**PEX13 (Peroxisomal membrane protein PEX13) in Homo sapiens**

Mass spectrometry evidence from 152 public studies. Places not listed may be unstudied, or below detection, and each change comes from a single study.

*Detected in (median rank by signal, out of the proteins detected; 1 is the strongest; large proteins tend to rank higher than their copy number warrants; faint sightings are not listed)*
* IMR-90 cells: rank 1800 of 7500 (1 study)
* SU.86.86 cells: rank 2300 of 7900 (1 study)
* Huh7 cells (Homo sapiens with MERS coronavirus): rank 2900 of 6900 (1 study)
* OMM2.3 cells: rank 2000 of 3300 (1 study)
* hepatocytes: rank 2600 of 5100 (3 studies, 2500 to 2700)
* lentoid bodies: rank 3400 of 8700 (1 study)
* SCaBER cells: rank 2700 of 5400 (1 study)
* hepatic stellate cells: rank 3000 of 6400 (1 study)
* BT-20 cells: rank 3600 of 8100 (1 study)
* fibroblasts: rank 3500 of 7600 (1 study)
* cancer cell lines: rank 3300 of 6600 (1 study)
* SK-MEL-2 cells: rank 3300 of 6600 (1 study)
* MV4-11 cells: rank 3100 of 5600 (2 studies, 2500 to 3600)
* CD4+ T cells: rank 3700 of 7700 (1 study)
* Huh7 cells: rank 3800 of 7600 (7 studies, 2500 to 5000)
* PC-3 cells: rank 3600 of 7000 (4 studies, 1700 to 5900)
* organotypic epidermis: rank 3500 of 6700 (1 study)
* articular chondrocytes: rank 3800 of 7200 (1 study)
* cultured cancer cells: rank 4100 of 8300 (1 study)
* iPSC-derived macrophages: rank 4400 of 9100 (1 study)
* liver sinusoidal endothelial cells: rank 3800 of 6800 (1 study)
* OV231 cells: rank 3900 of 7200 (1 study)
* NCI-H2030 cells: rank 3700 of 6200 (1 study)
* skin fibroblasts: rank 3200 of 4500 (1 study)
* THP-1 macrophages: rank 3700 of 6300 (2 studies, 2900 to 4600)
* Caco-2 cells: rank 4000 of 7400 (1 study)
* bladder cancer cell lines: rank 3300 of 4900 (1 study)
* Calu-3 cells (Homo sapiens with Severe acute respiratory syndrome coronavirus 2): rank 4100 of 7400 (3 studies, 3600 to 5000)
* Huh7 cells (Homo sapiens with Severe acute respiratory syndrome coronavirus 2): rank 4100 of 7600 (1 study)
* N/TERT-1 keratinocytes: rank 4000 of 6900 (1 study)
* Caco-2 cells (Homo sapiens with Severe acute respiratory syndrome coronavirus 2): rank 4100 of 7400 (1 study)
* Calu-3 cells: rank 4100 of 7400 (2 studies, 3100 to 5200)
* MCF7 and T47D cells: rank 4100 of 7400 (1 study)
* OECM-1 cells: rank 3900 of 6700 (1 study)
* 2-cell embryo: rank 3800 of 6100 (1 study)
* HepG2 cells: rank 4300 of 7800 (11 studies, middle half 3800 to 4600)
* iPSC-derived cardiomyocytes: rank 4600 of 8600 (2 studies, 3500 to 5600)
* brain endothelial cells: rank 4600 of 8500 (1 study)
* MCF-7 cells: rank 4300 of 7400 (7 studies, 4000 to 5200)
* cancer-associated fibroblasts: rank 4000 of 6400 (1 study)
* HFFF2 cells (Homo sapiens with Human betaherpesvirus 5): rank 4100 of 6800 (1 study)
* mesangial cells: rank 4200 of 6800 (1 study)
* A549 cells: rank 4500 of 8000 (6 studies, 3100 to 5000)
* lung: rank 4800 of 8800 (1 study)
* OE33 cells: rank 3800 of 5500 (1 study)
* SaOS-2 cells: rank 4300 of 7000 (1 study)
* H460 cells: rank 4100 of 6500 (1 study)
* kidney endothelial cells: rank 4700 of 8500 (1 study)
* OVCAR-3 cells: rank 4800 of 8700 (2 studies, 4300 to 5300)
* HEK293 cells: rank 4600 of 7800 (2 studies, 4000 to 5100)
* U2OS cells: rank 4200 of 6700 (3 studies, 2600 to 6300)
* MIA PaCa-2 cells: rank 4300 of 6800 (3 studies, 4100 to 4600)
* RC-K8 cells: rank 4600 of 7800 (1 study)
* OCI-Ly1 cells: rank 4600 of 7900 (1 study)
* RKO cells: rank 4500 of 7300 (1 study)
* NB1 cells: rank 4800 of 8300 (2 studies, 4600 to 5000)
* H441 cells: rank 4600 of 7600 (1 study)
* HT-29 cells: rank 4900 of 8600 (2 studies, 3700 to 6100)
* AsPC-1 cells: rank 4300 of 6700 (1 study)
* blood outgrowth endothelial cells: rank 4900 of 8300 (1 study)
* cultured breast cell line: rank 4400 of 6900 (1 study)
* cardiac endothelial cells: rank 4900 of 8400 (1 study)
* SW480 cells: rank 4900 of 8500 (1 study)
* A549 cells (Homo sapiens with Simian adenovirus Y25 with Severe acute respiratory syndrome coronavirus 2): rank 4300 of 6400 (1 study)
* aortic endothelial cells: rank 5000 of 8600 (1 study)
* lung endothelial cells: rank 5000 of 8500 (1 study)
* SK-N-BE(2) cells: rank 4700 of 7600 (1 study)
* induced pluripotent stem cells: rank 4900 of 8000 (5 studies, 4000 to 5700)
* microglia: rank 4600 of 7200 (1 study)
* LNCaP AI cells: rank 4500 of 6700 (1 study)
* THP-1 macrophages (Homo sapiens with Vaccinia virus): rank 4600 of 7200 (1 study)
* embryoid bodies: rank 5400 of 9500 (1 study)
* HaCaT cells: rank 5300 of 9000 (2 studies, 4900 to 5600)
* D283 Med cells: rank 5400 of 9600 (1 study)
* HCT116 cells: rank 5300 of 9100 (2 studies, 4100 to 6500)
* liver endothelial cells: rank 5100 of 8400 (1 study)
* A-498 cells: rank 4800 of 7400 (1 study)
* Huh7 cells (Homo sapiens with SARS coronavirus): rank 4500 of 6500 (1 study)
* 293T cells (Homo sapiens with Severe acute respiratory syndrome coronavirus 2): rank 4900 of 7600 (1 study)
* A549 cells (Homo sapiens with Influenza A virus): rank 5200 of 8600 (1 study)
* 293T cells: rank 4900 of 7600 (1 study)
* MDA-MB-468 cells: rank 5900 of 11000 (1 study)
* iPSC-derived cardiac cells: rank 4700 of 6800 (1 study)
* cholangiocytes: rank 4900 of 7500 (1 study)
* T47D cells: rank 4700 of 6900 (1 study)
* mesenchymal stem cells: rank 4900 of 7500 (1 study)
* breast tumor: rank 4700 of 6700 (1 study)
* 1321N1 cells: rank 6000 of 11000 (1 study)
* MDA-MB-231 cells: rank 5100 of 7700 (3 studies, 4700 to 6400)
* HUVEC: rank 5600 of 8900 (2 studies, 5500 to 5700)
* K562 cells: rank 5400 of 8200 (3 studies, 2200 to 5400)
* PANC-1 cells: rank 5400 of 8200 (2 studies, 4800 to 6000)
* SK-MEL-28 cells: rank 6200 of 11000 (1 study)
* head and neck squamous cell carcinoma tumor: rank 5700 of 9200 (1 study)
* LNCaP cells: rank 5700 of 8800 (1 study)
* iPSC-derived neurons: rank 5500 of 8200 (2 studies, 5300 to 5800)
* TT cells: rank 5600 of 8100 (1 study)
* kidney tubular epithelial cells: rank 6000 of 9200 (1 study)
* LS180 cells: rank 6600 of 11000 (1 study)
* T-REx-293 cells: rank 6000 of 8900 (1 study)
* PSN1 cells: rank 6000 of 8900 (1 study)
* HEK293T cells: rank 6300 of 9600 (3 studies, 2000 to 6800)
* foreskin fibroblasts: rank 6200 of 9000 (1 study)
* embryonic stem cells: rank 6200 of 9000 (1 study)
* colorectal tumor: rank 6700 of 10000 (1 study)
* prostate cancer cells: rank 6700 of 9600 (1 study)

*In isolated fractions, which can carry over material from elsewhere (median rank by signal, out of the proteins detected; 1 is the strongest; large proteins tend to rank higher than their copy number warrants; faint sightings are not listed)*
* lung adenocarcinoma cell lines, membranes: rank 660 of 2200 (1 study)

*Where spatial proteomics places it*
* peroxisome: Flp-In 293 cells, MRC-5 cells, fibroblasts, U2OS cells, HEK293 cells, THP-1 cells, iNeurons, CFBE41o- cells

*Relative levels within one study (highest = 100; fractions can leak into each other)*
* upper aerodigestive tract cancer cell lines 100, pleura cancer cell lines 95, prostate cancer cell lines 81, biliary tract cancer cell lines 75, down to haematopoietic and lymphoid cancer cell lines 41
* hepatocytes 100, hepatic stellate cells 96, liver sinusoidal endothelial cells 41, Kupffer cells 17
* SU.86.86 cells 100, TT cells 11, KYSE-270 cells 8, COR-L24 cells 8
* Huh7 cells 100, HuH-1 cells 87, PLC/PRF/5 cells 75, Hep3B cells 68, down to PH5CH hepatocytes 12
* Huh7 cells 100, HuH-1 cells 87, PLC/PRF/5 cells 75, Hep3B cells 68, down to PH5CH cells 12
* fractions of HEK293T cells: SEC61b-positive ER membrane vesicles 100, microsomes 38, whole 26

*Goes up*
* covalent PIN1 inhibitor CL71 vs DMSO [cultured human cells]: 1.6x (n=2)
* STM METTL3 inhibitor vs DMSO [cultured human cells]: 1.7x (n=4)
* polychromatophilic stage vs late basophilic stage [FACS-sorted erythroid cells from in vitro differentiation of human CD34+ hematopoietic stem and progenitor cells]: 1.9x (n=4)
* TGFB1 (10 ng/mL, 48 h) vs untreated [human HCCLM3 hepatocellular carcinoma cells]: 1.6x (n=3)
* hypoxia (1% O2, 1 week) vs normoxia (21% O2) [human HEK293 wild-type cells]: 1.6x (n=3)
* chronic heat stress 39 °C for 1 day vs 37 °C, wild type [human HEK293T cells]: 1.9x (n=3)
* chronic heat stress 39 °C for 4 days vs 37 °C, wild type [human HEK293T cells]: 2.7x (n=3)
* chronic heat stress 39 °C for 4 days vs 37 °C, Hsp90α knockout [human HEK293T cells]: 2.1x (n=3)
* HCMV infection (48 h) vs mock, in wild-type cells [human HFF-1 foreskin fibroblasts]: 1.7x (n=4)
* HCMV infection (72 h) vs mock, in wild-type cells [human HFF-1 foreskin fibroblasts]: 2.1x (n=4)
* HCMV infection (48 h) vs mock, in ZAP knockout cells [human HFF-1 foreskin fibroblasts]: 1.6x (n=4)
* HCMV infection (72 h) vs mock, in ZAP knockout cells [human HFF-1 foreskin fibroblasts]: 2x (n=4)
* RSL3 vs vehicle (DMSO) [human HT-1080 fibrosarcoma cells]: 1.5x (n=3)
* induced hepatocytes vs iPSCs, both control [induced hepatocytes differentiated from human iPSCs in culture vs human induced pluripotent stem cells]: 2.8x (n=5)
* iPSC 201B7 vs parental dermal fibroblasts [human induced pluripotent stem cells 201B7 vs human dermal fibroblasts HDF1388 in culture]: 1.9x (n=3)
* day 7 of differentiation vs day 0 iPSCs [human Ff-I01 iPSCs differentiated into hepatocyte-like cells in 2D culture]: 1.6x (n=3)
* day 11 of differentiation vs day 0 iPSCs [human Ff-I01 iPSCs differentiated into hepatocyte-like cells in 2D culture]: 2.3x (n=3)
* day 13 of differentiation vs day 0 iPSCs [human Ff-I01 iPSCs differentiated into hepatocyte-like cells in 2D culture]: 3.5x (n=3)
* day 17 of differentiation vs day 0 iPSCs [human Ff-I01 iPSCs differentiated into hepatocyte-like cells in 2D culture]: 6.3x (n=2)
* day 21 of differentiation vs day 0 iPSCs [human Ff-I01 iPSCs differentiated into hepatocyte-like cells in 2D culture]: 4.2x (n=3)
* CL1-5 cell line vs CL1-0 cell line [membrane proteins from human lung adenocarcinoma cell lines]: 1.6x (n=3)
* STARD7 shRNA knockdown vs control shRNA [human MCF7 breast cancer cells]: 1.8x (n=3)
* hydroxychloroquine vs water control [human MIA PaCa-2 pancreatic cancer cells]: quantified only in HCQ (n=3)
* ZNF217 knockout vs wild type [human RC-K8 lymphoma cell clones]: 1.4x (n=4)
* 12 h after enzymatic dissociation vs undissociated monolayer [human induced pluripotent stem cell-derived retinal pigment epithelium monolayers]: 1.3x (n=3)
* 48 h after enzymatic dissociation vs undissociated monolayer [human induced pluripotent stem cell-derived retinal pigment epithelium monolayers]: 1.4x (n=3)
* rosiglitazone vs DMSO (4 days) [in vitro differentiated human SGBS adipocytes]: 1.6x (n=4)
* VZV infection (48 h) vs uninfected [human SK-N-BE2 neuroblastoma cells]: 2.2x (n=12)
* PMA-differentiated M0 macrophages vs undifferentiated THP-1 monocytes [PMA-differentiated human THP-1 macrophages vs human THP-1 cells]: 2.1x (n=3)
* 2% DMSO vs N2B27 medium without DMSO [human naive pluripotent stem cells differentiated in 2D culture toward trophectoderm]: 1.6x
* prostratin vs untreated [human U1 promonocytic cells latently infected with HIV-1]: 1.4x (n=3)
* DON plus prostratin vs untreated [human U1 promonocytic cells latently infected with HIV-1]: 1.3x (n=3)
* 1 nM R1881 for 14 h vs DMSO [human VCaP prostate cancer cells after 2 days in hormone-deprived medium]: 1.8x (n=3)
* 1 nM R1881 for 28 h vs DMSO [human VCaP prostate cancer cells after 2 days in hormone-deprived medium]: 2x (n=3)

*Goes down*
* SARS-CoV-2 infection (24 h) vs uninfected [human A549-ACE2 cells]: 1.4x (n=2)
* SARS-CoV-2 infection (24 h) vs mock [human Calu-3 cells]: 1.4x (n=3)
* Torin vs DMSO [cultured human cells (FamC set)]: 1.4x (n=4)
* embryoid body differentiation vs undifferentiated stem cells [embryoid bodies differentiated from human H9 embryonic stem cells vs human H9 embryonic stem cells]: 1.4x (n=3)
* orthochromatic stage vs polychromatophilic stage [FACS-sorted erythroid cells from in vitro differentiation of human CD34+ hematopoietic stem and progenitor cells]: quantified only in Poly (n=4)
* NDUFB10 knockout vs wild type [human HEK293T cells]: 1.5x (n=3)
* HNF4A DNA-binding domain deletion vs wild type, at day 16 [immature hepatocytes (day 16 of differentiation) derived from human embryonic stem cells]: quantified only in Day 16 WT (n=4)
* 25 µM mitragynine (24 h) vs DMSO vehicle [human HT-29 colorectal adenocarcinoma cells]: 2.1x (n=5)
* day 4 vs day 0 of neuronal differentiation [H9 human embryonic stem cells differentiating into induced neurons by NGN2 induction]: 1.3x (n=2)
* day 12 vs day 0 of neuronal differentiation [H9 human embryonic stem cells differentiating into induced neurons by NGN2 induction]: 1.3x (n=2)
* day 7 of neuronal induction vs undifferentiated iPSCs [human iPSC-derived cells carrying doxycycline-inducible NGN2, cultured feeder-free]: 1.6x (n=3)
* day 60 vs day 5 of maturation, wild type [human iPSC-derived cardiomyocytes]: quantified only in WT day 5 (n=3)
* day 3 of neuronal differentiation vs undifferentiated iPSCs [human KOLF2.1J iPSCs differentiated into neurons in culture]: 1.8x (n=5)
* day 14 of neuronal differentiation vs undifferentiated iPSCs [human KOLF2.1J iPSCs differentiated into neurons in culture]: 1.6x (n=5)
* imatinib-resistant ImR vs parental K562, both drug-free [human K562 chronic myeloid leukemia cells and their imatinib-resistant derivative ImR]: 1.3x (n=4)
* LNCaP prostate cancer cells vs benign RWPE-1 cells, both in MEM [human LNCaP prostate cancer cells vs human RWPE-1 benign prostate epithelial cells]: 2x (n=3)
* long-term estrogen-deprived (LTED) vs parental, both serum-starved and unstimulated [human MCF7 breast cancer cells]: 1.8x (n=3)
* radioresistant vs parental (radiosensitive) [human MDA-MB-231 triple-negative breast cancer cells]: 1.6x (n=3)
* radioresistant OE33R vs parental radiosensitive OE33P [human OE33 oesophageal adenocarcinoma cells]: 2x (n=4)
* KSFM vs MEM culture medium in RWPE-1 cells [human RWPE-1 benign prostate epithelial cells]: 2.1x (n=3)
* CDS2 knockout vs control sgRNA [human SK-MEL-2 melanoma cells]: 1.9x (n=4)

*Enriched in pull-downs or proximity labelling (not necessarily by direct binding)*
* APEX2-ULK1-K46I vs APEX2 alone, both tethered to mitochondria [APEX2 proximity-labelling streptavidin pull-downs from human U2OS Flp-In T-REx cells expressing mitochondria-anchored FRB-FIS1]: 9.5x (n=3)

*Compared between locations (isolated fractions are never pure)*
* late vs early endosomes, infected without amphotericin B [Homo sapiens A549 cells]: 2.8x lower (n=3)